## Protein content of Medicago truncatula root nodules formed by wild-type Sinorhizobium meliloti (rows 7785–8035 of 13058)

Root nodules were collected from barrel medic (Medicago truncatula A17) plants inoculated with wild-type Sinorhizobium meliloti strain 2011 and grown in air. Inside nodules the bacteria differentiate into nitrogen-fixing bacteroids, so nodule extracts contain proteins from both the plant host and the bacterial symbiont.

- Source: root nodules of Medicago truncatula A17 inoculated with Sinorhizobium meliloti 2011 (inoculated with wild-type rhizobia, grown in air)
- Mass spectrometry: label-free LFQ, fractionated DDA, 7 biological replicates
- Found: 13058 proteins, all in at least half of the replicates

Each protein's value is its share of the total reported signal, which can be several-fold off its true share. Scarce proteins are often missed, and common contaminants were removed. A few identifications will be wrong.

Putative cAMP-binding protein-catabolite gene activator (ID:35965874) from Sinorhizobium meliloti: 13 ppm; Coiled-coil vesicle tethering protein, putative (G7LDC1) from Medicago truncatula: 13 ppm; Pre-mRNA-processing protein 40C (G7JNF7) from Medicago truncatula: 13 ppm; Allantoate amidohydrolase (A0A072VGX4) from Medicago truncatula: 13 ppm; Multi-copper oxidase-like protein (25502900) from Medicago truncatula: 13 ppm; Calcium-dependent lipid-binding (CaLB domain) family protein (11435891) from Medicago truncatula: 13 ppm; putative chromosome partitioning protein ParA (parA) from Sinorhizobium meliloti: 13 ppm; Transmembrane protein, putative (11416137) from Medicago truncatula: 13 ppm, seen in 4 of 7; Serine/Threonine kinase family protein (11407999) from Medicago truncatula: 13 ppm.
Putative 6,7-dimethyl-8-ribityllumazine synthase (ribH2) from Sinorhizobium meliloti: 13 ppm; Mediator of RNA polymerase II transcription subunit 32 (11422779) from Medicago truncatula: 13 ppm; 3-phosphoinositide-dependent kinase (A0A072VZB1) from Medicago truncatula: 13 ppm; FAD/NAD(P)-binding oxidoreductase family protein (11438247) from Medicago truncatula: 13 ppm; dihydrodipicolinate synthase family protein (ID:35917612) from Sinorhizobium meliloti: 13 ppm; Clathrin-binding protein (A0A072UP89) from Medicago truncatula: 13 ppm; DUF1777 family protein (11443782) from Medicago truncatula: 13 ppm; Glutathione S-transferase (11405818) from Medicago truncatula: 13 ppm; Sulfate-transporting ATPase (cysA2) from Sinorhizobium meliloti: 13 ppm.
Lysine-ketoglutarate reductase/saccharopine dehydrogenase (G7JS28) from Medicago truncatula: 13 ppm; Putative cytochrome c (ID:35934860) from Sinorhizobium meliloti: 13 ppm; 30S ribosomal protein S17 (11432384) from Medicago truncatula: 13 ppm; Putative hydrolase (G7IQH3) from Medicago truncatula: 13 ppm; WD repeat phosphoinositide-interacting-like protein (G7KRU6) from Medicago truncatula: 13 ppm; putative glycerol kinase,similar to sugar kinases protein (glpK) from Sinorhizobium meliloti: 13 ppm; putative acyl-CoA thioesterase II (tesB) from Sinorhizobium meliloti: 13 ppm; hypothetical protein (ID:35966607) from Sinorhizobium meliloti: 13 ppm; BTB/POZ/MATH-domain protein (MTR_7g086500) from Medicago truncatula: 13 ppm.
Putative GLTSCR protein region (25479439) from Medicago truncatula: 13 ppm; Pre-mRNA processing protein PRP39, putative (11426392) from Medicago truncatula: 13 ppm; Putative transcription factor WD40-like family (25495223) from Medicago truncatula: 13 ppm; Putative carboxylesterase (A0A072V8I6) from Medicago truncatula: 13 ppm; Non-specific serine/threonine protein kinase (A0A072VLK6) from Medicago truncatula: 13 ppm; Mitogen-activated protein kinase (11435704) from Medicago truncatula: 13 ppm; PPR containing plant-like protein (MTR_5g006640) from Medicago truncatula: 13 ppm; Putative transcription regulator (ID:35965713) from Sinorhizobium meliloti: 13 ppm; Protein phosphatase 1 regulatory subunit SDS22 (11412416) from Medicago truncatula: 13 ppm.
Duplicated homeodomain protein (11428948) from Medicago truncatula: 13 ppm; Thiamine transport ATP-binding protein (thiQ) from Sinorhizobium meliloti: 13 ppm; Anion transporter 4 (11431786) from Medicago truncatula: 13 ppm; 1-aminocyclopropane-1-carboxylate oxidase-like protein (11434998) from Medicago truncatula: 13 ppm; Putative amino acid transporter (ID:35917513) from Sinorhizobium meliloti: 13 ppm; FTSH extracellular protease family protein (11410021) from Medicago truncatula: 13 ppm; Hypothetical protein (ID:35967488) from Sinorhizobium meliloti: 13 ppm; ADP-ribosylation factor-like protein A1D (G7LER6) from Medicago truncatula: 13 ppm; ADP,ATP carrier protein (MTR_2g102740) from Medicago truncatula: 13 ppm.
LRR receptor-like kinase family protein (11426086) from Medicago truncatula: 13 ppm; RBR-type E3 ubiquitin transferase (25492643) from Medicago truncatula: 13 ppm; Putative sensor histidine kinase (ID:35965303) from Sinorhizobium meliloti: 13 ppm; Proteasome assembly chaperone-like protein (11416126) from Medicago truncatula: 13 ppm, seen in 6 of 7; Phenylalanyl-tRNA synthetase beta chain (MTR_5g077610) from Medicago truncatula: 13 ppm; Putative transcription factor WD40-like family (G7JBP5) from Medicago truncatula: 13 ppm; Ferredoxin (11445243) from Medicago truncatula: 13 ppm, seen in 5 of 7; putative myo-inositol ABC transporter,ATP binding protein (iatA) from Sinorhizobium meliloti: 13 ppm; DnaJ domain protein (A0A072V0L9) from Medicago truncatula: 13 ppm.
Callose synthase-like protein (25485938) from Medicago truncatula: 13 ppm; Putative isoquinoline 1-oxidoreductase (ID:35935229) from Sinorhizobium meliloti: 13 ppm; Uncharacterized protein (G7KJ82) from Medicago truncatula: 13 ppm; LRR and NB-ARC domain disease resistance protein (25481052) from Medicago truncatula: 13 ppm; Beta-ketoadipate enol-lactone hydrolase (pcaD) from Sinorhizobium meliloti: 13 ppm; Kunitz type trypsin inhibitor (25487174) from Medicago truncatula: 13 ppm; Oxidoreductase family, NAD-binding rossmann fold protein (A0A072UJH2) from Medicago truncatula: 13 ppm; Polyadenylate-binding protein II (25501878) from Medicago truncatula: 13 ppm; Putative Zinc finger, RanBP2-type, splicing factor, SPF45 (A0A072U387) from Medicago truncatula: 13 ppm.
Peptidyl-prolyl cis-trans isomerase (25495180) from Medicago truncatula: 13 ppm; Phosphoglycerate mutase family protein (11425342) from Medicago truncatula: 13 ppm; Putative tetratricopeptide-like helical domain, histone transcription regulator 3/CABIN1 (A0A072V401) from Medicago truncatula: 13 ppm; AT-hook motif nuclear-localized protein (11439049) from Medicago truncatula: 13 ppm; Putative carboxynorspermidine decarboxylase (nspC) from Sinorhizobium meliloti: 13 ppm; Putative cytokinin 7-beta-glucosyltransferase (11417975) from Medicago truncatula: 13 ppm; putative transcriptional regulator (ID:35934576) from Sinorhizobium meliloti: 13 ppm; Calmodulin-binding protein MPCBP protein (25501574) from Medicago truncatula: 13 ppm; Putative sugar kinase,ROK family protein (ID:35965525) from Sinorhizobium meliloti: 13 ppm.
Putative O-acetylhomoserine sulfhydrylase (ID:35966888) from Sinorhizobium meliloti: 13 ppm; Ribosomal protein S7 (MTR_3g035660) from Medicago truncatula: 13 ppm; Phytochrome protein B (MTR_2g034040) from Medicago truncatula: 13 ppm; Myosin heavy chain-like protein (11408921) from Medicago truncatula: 13 ppm; Purple acid phosphatase (MTR_4g082940) from Medicago truncatula: 13 ppm; Nucleotide-sugar transporter (A0A072V1V0) from Medicago truncatula: 13 ppm; Prolyl 4-hydroxylase alpha-like protein (A0A072V081) from Medicago truncatula: 13 ppm; Ankyrin repeat and zinc finger protein, putative (G7L0B1) from Medicago truncatula: 13 ppm; Putative amino acid-binding periplasmic protein precursor (ID:35965961) from Sinorhizobium meliloti: 13 ppm.
Transportin-like protein (MTR_7g084880) from Medicago truncatula: 13 ppm; Matrix metalloproteinase (25494611) from Medicago truncatula: 13 ppm; Receptor-like kinase plant (G7K6L9) from Medicago truncatula: 13 ppm; Glycoside hydrolase family 1 protein (A0A072ULP4) from Medicago truncatula: 13 ppm; ELMO/CED-12 family protein (11435943) from Medicago truncatula: 13 ppm; Import inner membrane translocase subunit TIM14 (25499779) from Medicago truncatula: 13 ppm; 2-oxoglutarate-dependent dioxygenase (MTR_4g099380) from Medicago truncatula: 13 ppm; Transcription activators protein (MTR_7g116590) from Medicago truncatula: 13 ppm; K-like selenoprotein (A0A072UF04) from Medicago truncatula: 13 ppm.
DNA-binding protein (MTR_1g484850) from Medicago truncatula: 13 ppm; Late nodulin (MTR_4g063770) from Medicago truncatula: 13 ppm; Hsp20/alpha crystallin family protein (11420904) from Medicago truncatula: 13 ppm; Sister chromatid cohesion PDS5-like protein (A0A072UFL3) from Medicago truncatula: 13 ppm; Asparagine-tRNA ligase (G7JIW4) from Medicago truncatula: 13 ppm; Myosin heavy chain (MTR_1g069305) from Medicago truncatula: 13 ppm; Inner membrane protease subunit, putative (MTR_5g007850) from Medicago truncatula: 13 ppm; Transmembrane protein, putative (MTR_4g097410) from Medicago truncatula: 13 ppm, seen in 6 of 7; Cell number regulator-like protein (A0A072THP7) from Medicago truncatula: 13 ppm.
Putative transcription factor C3H family (11406304) from Medicago truncatula: 13 ppm; Putative CRAL-TRIO lipid binding domain, CRAL/TRIO domain-containing protein (A0A072VFF0) from Medicago truncatula: 13 ppm; Plant calmodulin-binding-like protein (MTR_7g090500) from Medicago truncatula: 13 ppm; CBS domain protein (25490187) from Medicago truncatula: 13 ppm; GRAS family transcription factor (11422027) from Medicago truncatula: 13 ppm; Peroxisome biogenesis protein (A0A072TW86) from Medicago truncatula: 13 ppm; Kinase interacting (KIP1-like) family protein (11435087) from Medicago truncatula: 13 ppm; Gibberellin receptor GID1, putative (11422849) from Medicago truncatula: 13 ppm; Putative acetyltransferase,cysElacA/lpxA/nodL family protein (ID:35935891) from Sinorhizobium meliloti: 13 ppm.
Sucrose nonfermenting 1(SNF1)-related kinase (25493582) from Medicago truncatula: 13 ppm; Histidine ABC transporter,ATP-binding protein (hisV) from Sinorhizobium meliloti: 13 ppm; PPR containing plant-like protein (25502059) from Medicago truncatula: 13 ppm; Phosphoribosylformylglycinamidine synthase (MTR_8g100045) from Medicago truncatula: 13 ppm; Brefeldin A-inhibited guanine nucleotide-exchange protein (25501014) from Medicago truncatula: 13 ppm; DUF3128 family protein (G7J0G9) from Medicago truncatula: 13 ppm; U6 snRNA-associated Sm-like protein LSm4 (A0A072TRF6) from Medicago truncatula: 13 ppm; Two-component response regulator (11436036) from Medicago truncatula: 13 ppm; Putative NF-kappa-B-activating protein/UPF0396 (25500833) from Medicago truncatula: 13 ppm.
Phosphoenolpyruvate carboxylase (11413239) from Medicago truncatula: 13 ppm; Carbohydrate kinase (ID:35968475) from Sinorhizobium meliloti: 13 ppm; Transcription initiation factor (MTR_3g102840) from Medicago truncatula: 13 ppm; GATA transcription factor (A0A072V126) from Medicago truncatula: 13 ppm; LETM1-like protein (A0A072VK31) from Medicago truncatula: 13 ppm; Putative ammonia-lyase, Serine racemase (11444153) from Medicago truncatula: 13 ppm; putative ATP-dependent DNA helicase (recQ) from Sinorhizobium meliloti: 13 ppm; Putative methyltransferase (ID:35935657) from Sinorhizobium meliloti: 13 ppm; Putative Rhodanese-like domain-containing protein (25500720) from Medicago truncatula: 13 ppm.
Membrane-anchored ubiquitin-fold protein (11423397) from Medicago truncatula: 13 ppm; hypothetical protein (ID:35965732) from Sinorhizobium meliloti: 13 ppm; putative glutathione-regulated potassium-efflux system (kefB2) from Sinorhizobium meliloti: 13 ppm; Cysteine-rich RLK (Receptor-like kinase) protein (G7IPG3) from Medicago truncatula: 13 ppm; Putative tRNA dimethylallyltransferase (11423823) from Medicago truncatula: 13 ppm; hypothetical protein (ID:35973065) from Sinorhizobium meliloti: 13 ppm; Nitrogen fixation protein NifU (11421154) from Medicago truncatula: 13 ppm; Putative ribosomal protein S4/S9 (11409612) from Medicago truncatula: 13 ppm; NH(3)-dependent NAD(+) synthetase (nadE1) from Sinorhizobium meliloti: 13 ppm.
Putative transporter transmembrane protein (ID:35967104) from Sinorhizobium meliloti: 13 ppm, seen in 6 of 7; Putative aminomethyltransferase (ID:35965388) from Sinorhizobium meliloti: 13 ppm; Urease beta subunit (ureB) from Sinorhizobium meliloti: 13 ppm, seen in 6 of 7; Putative penicillin-binding protein (ID:35968782) from Sinorhizobium meliloti: 13 ppm; Pmr5/Cas1p GDSL/SGNH-like acyl-esterase family protein (11443462) from Medicago truncatula: 13 ppm; hypothetical protein (ID:35936443) from Sinorhizobium meliloti: 13 ppm; Hypothetical protein (ID:35935837) from Sinorhizobium meliloti: 13 ppm; Iron-sulfur cluster assembly protein (11439452) from Medicago truncatula: 13 ppm; Histone-lysine N-methyltransferase (MTR_8g042750) from Medicago truncatula: 13 ppm.
hypothetical protein (ID:35969188) from Sinorhizobium meliloti: 13 ppm; putative transmembrane protein (ID:35966921) from Sinorhizobium meliloti: 13 ppm; Histidine ABC transporter,periplasmic solute-binding protein (hisX) from Sinorhizobium meliloti: 13 ppm; Peroxisomal adenine nucleotide carrier protein (11417728) from Medicago truncatula: 13 ppm; Vacuolar protein sorting protein, putative (11410802) from Medicago truncatula: 13 ppm; Putative acyl-CoA thioester hydrolase (ID:35967784) from Sinorhizobium meliloti: 13 ppm; Putative Helicase superfamily 1/2, ATP-binding domain-containing protein (11436919) from Medicago truncatula: 13 ppm; Putative transcription factor WD40-like family (11417189) from Medicago truncatula: 13 ppm; Putative thiosulfate sulfurtransferase (G7LC15) from Medicago truncatula: 13 ppm.
Peroxisomal acetoacetyl-coenzyme A thiolase (G7ZZU7) from Medicago truncatula: 13 ppm; Zinc finger CCCH domain protein (25494556) from Medicago truncatula: 13 ppm; Glutathione gamma-glutamylcysteinyltransferase 1 (25499283) from Medicago truncatula: 13 ppm; Hypothetical protein (ID:35967429) from Sinorhizobium meliloti: 13 ppm; Uncharacterized protein (A0A072U3U4) from Medicago truncatula: 13 ppm; putative tRNA modification GTPase (mnmE) from Sinorhizobium meliloti: 13 ppm; Putative Zeta toxin domain, P-loop containing nucleoside triphosphate hydrolase (G7I3Y0) from Medicago truncatula: 13 ppm; Ca(2+)-dependent nuclease-like protein (11423074) from Medicago truncatula: 13 ppm; Caffeic acid O-methyltransferase (MTR_3g096070) from Medicago truncatula: 13 ppm.
NB-ARC domain disease resistance protein (11409724) from Medicago truncatula: 13 ppm; Fiber protein Fb11 (25499772) from Medicago truncatula: 13 ppm; Protein phosphatase (25482112) from Medicago truncatula: 13 ppm; NBS-LRR resistance protein (11412177) from Medicago truncatula: 13 ppm; Flavonol synthase/flavanone 3-hydroxylase (A0A072TIY1) from Medicago truncatula: 13 ppm; AT-hook motif nuclear-localized protein (MTR_1g073860) from Medicago truncatula: 13 ppm; Protein DETOXIFICATION (11443583) from Medicago truncatula: 13 ppm, seen in 6 of 7; Hypothetical protein (ID:35967145) from Sinorhizobium meliloti: 13 ppm; 50S ribosomal protein L9 (11405919) from Medicago truncatula: 13 ppm.
LRR extensin-like protein (11408110) from Medicago truncatula: 13 ppm; Class 2 transcription repressor NC2, beta subunit (NF-YB4) from Medicago truncatula: 13 ppm, seen in 6 of 7; putative transmembrane protein (ID:35966742) from Sinorhizobium meliloti: 13 ppm, seen in 4 of 7; High-affinity nitrate transporter (25493701) from Medicago truncatula: 13 ppm, seen in 4 of 7; Protein accumulation AND replication OFs protein (11417899) from Medicago truncatula: 13 ppm; Ureidoglycine aminohydrolase (A0A072V0F7) from Medicago truncatula: 13 ppm; putative deoxyuridine 5-triphosphate nucleotidohydrolase (dut) from Sinorhizobium meliloti: 13 ppm; Coiled-coil protein (25492356) from Medicago truncatula: 13 ppm; Calcium-transporting ATPase (MCA2) from Medicago truncatula: 13 ppm.
Uncharacterized protein (MTR_4g098710) from Medicago truncatula: 13 ppm, seen in 4 of 7; Cytokinin riboside 5-monophosphate phosphoribohydrolase (G7IBJ6) from Medicago truncatula: 13 ppm; putative oxidoreductase (ID:35967719) from Sinorhizobium meliloti: 13 ppm; Cinnamyl alcohol dehydrogenase-like protein (11420425) from Medicago truncatula: 13 ppm, seen in 5 of 7; 2-(3-amino-3-carboxypropyl)histidine synthase subunit 2 (MTR_1g008370) from Medicago truncatula: 13 ppm; DNA ligase (MTR_2g038030) from Medicago truncatula: 13 ppm; Sulfotransferase (MTR_8g035720) from Medicago truncatula: 13 ppm; Organic solute transporter ostalpha protein (11433605) from Medicago truncatula: 13 ppm; Putative amino acid transporter, transmembrane domain-containing protein (A0A072U611) from Medicago truncatula: 13 ppm.
Syntaxin of plants 122 protein (11424057) from Medicago truncatula: 13 ppm; U1 small nuclear ribonucleoprotein C (25499578) from Medicago truncatula: 13 ppm, seen in 4 of 7; PPPDE thiol peptidase family protein, putative (MTR_4g113720) from Medicago truncatula: 13 ppm; Octicosapeptide/Phox/Bem1p (11425024) from Medicago truncatula: 13 ppm; Putative transcription factor WD40-like family (25483858) from Medicago truncatula: 13 ppm; putative D-isomer specific 2-hydroxyacid dehydrogenase (ID:35917070) from Sinorhizobium meliloti: 13 ppm; putative transmembrane protein (ID:35968827) from Sinorhizobium meliloti: 13 ppm; Trehalose 6-phosphate phosphatase (11410522) from Medicago truncatula: 13 ppm; BZIP transcription factor (11422619) from Medicago truncatula: 13 ppm.
Dynamin-2B-like protein (A0A072USF8) from Medicago truncatula: 13 ppm; Heat shock protein DnaJ with TPR protein, putative (11443260) from Medicago truncatula: 13 ppm; Digalactosyldiacylglycerol synthase (11433215) from Medicago truncatula: 13 ppm; ABC transporter,periplasmic solute-binding protein (ID:35917508) from Sinorhizobium meliloti: 13 ppm; Putative RNA helicase (11442551) from Medicago truncatula: 13 ppm; Exosome complex exonuclease RRP46 (A0A072VD32) from Medicago truncatula: 13 ppm; Plant inositol phosphorylceramide synthase (11405420) from Medicago truncatula: 13 ppm; Bowman birk trypsin inhibitor (MTR_7g077160) from Medicago truncatula: 13 ppm, seen in 5 of 7; GDSL-like lipase/acylhydrolase (25501670) from Medicago truncatula: 13 ppm.
Transmembrane 9 superfamily member (11443447) from Medicago truncatula: 13 ppm; ABC transporter,periplasmic solute-binding protein (ID:35917900) from Sinorhizobium meliloti: 13 ppm; putative riboflavin biosynthesis protein (deaminase/reductase) (ribD) from Sinorhizobium meliloti: 13 ppm; ABC-2 and plant PDR ABC-type transporter family protein (11431337) from Medicago truncatula: 13 ppm; BTB/POZ domain and ankyrin repeat-containing protein NOOT2 (NOOT2) from Medicago truncatula: 13 ppm; 50S ribosomal L30-like protein (I3S856) from Medicago truncatula: 13 ppm, seen in 6 of 7; Nucleotide-diphospho-sugar transferase family protein (11445321) from Medicago truncatula: 13 ppm; Phosphatidylglycerolphosphate synthase (11445799) from Medicago truncatula: 13 ppm; Uncharacterized protein (25502799) from Medicago truncatula: 13 ppm.
Non-specific serine/threonine protein kinase (A0A072UQE4) from Medicago truncatula: 13 ppm; hypothetical protein (ID:35967896) from Sinorhizobium meliloti: 13 ppm, seen in 6 of 7; Glucan endo-1,3-beta-glucosidase-like protein (MTR_8g102340) from Medicago truncatula: 13 ppm; Vacuolar protein sorting-associated protein (G7IXK4) from Medicago truncatula: 13 ppm; Neutral amino acid transporter (A0A072UDZ4) from Medicago truncatula: 13 ppm; Armadillo/beta-catenin-like repeat protein (A0A072VJ63) from Medicago truncatula: 13 ppm; Agenet domain protein (11414124) from Medicago truncatula: 13 ppm; Cytoplasmic asparagine-tRNA ligase (MTR_7g101050) from Medicago truncatula: 13 ppm; olsB from Sinorhizobium meliloti: 13 ppm.
Mediator of RNA polymerase II transcription subunit 13 (MTR_3g083500) from Medicago truncatula: 13 ppm; PLATZ transcription factor family protein (11444793) from Medicago truncatula: 13 ppm; Misato segment II myosin-like domain protein (11415551) from Medicago truncatula: 13 ppm; 1-aminocyclopropane-1-carboxylate oxidase (11413494) from Medicago truncatula: 13 ppm; hypothetical protein (ID:35973074) from Sinorhizobium meliloti: 13 ppm; RNA-binding (RRM/RBD/RNP motif) family protein (MTR_7g094660) from Medicago truncatula: 13 ppm; ABC transporter-like family-protein (25500424) from Medicago truncatula: 13 ppm; Pectin acetylesterase (I3SKR8) from Medicago truncatula: 13 ppm; RNA-binding (RRM/RBD/RNP motif) family protein (11426394) from Medicago truncatula: 13 ppm.
ABC transporter,periplasmic solute-binding protein (ID:35936415) from Sinorhizobium meliloti: 13 ppm; hypothetical protein (ID:35965916) from Sinorhizobium meliloti: 13 ppm; NAD(P)-binding rossmann-fold protein (MTR_8g032020) from Medicago truncatula: 13 ppm; Short chain alcohol dehydrogenase/reductase involved in D-fucose and L-fucose utilization (ID:35936237) from Sinorhizobium meliloti: 13 ppm; Glycine cleavage T-protein aminomethyltransferase (11415887) from Medicago truncatula: 13 ppm; Putative oxidoreductase involved in trehalose catabolism (thuB) from Sinorhizobium meliloti: 13 ppm; CBS domain protein (11415395) from Medicago truncatula: 13 ppm; Bromodomain protein (11430331) from Medicago truncatula: 13 ppm; 4-coumarate:CoA ligase-like protein (25483961) from Medicago truncatula: 13 ppm.
Methyl-CpG-binding domain protein (25502024) from Medicago truncatula: 13 ppm; Putative UDP-glucuronosyl/UDP-glucosyltransferase (25496195) from Medicago truncatula: 13 ppm; Putative P-loop containing nucleoside triphosphate hydrolase (25496436) from Medicago truncatula: 13 ppm; Ferritin (11412329) from Medicago truncatula: 13 ppm; Vacuolar fusion protein MON1 homolog (A0A072UJV9) from Medicago truncatula: 13 ppm, seen in 6 of 7; Plant regulator RWP-RK family protein (11423270) from Medicago truncatula: 13 ppm, seen in 6 of 7; Uncharacterized protein (25489042) from Medicago truncatula: 13 ppm; Phosphoenolpyruvate carboxylase (MTR_0002s0890) from Medicago truncatula: 13 ppm, seen in 6 of 7.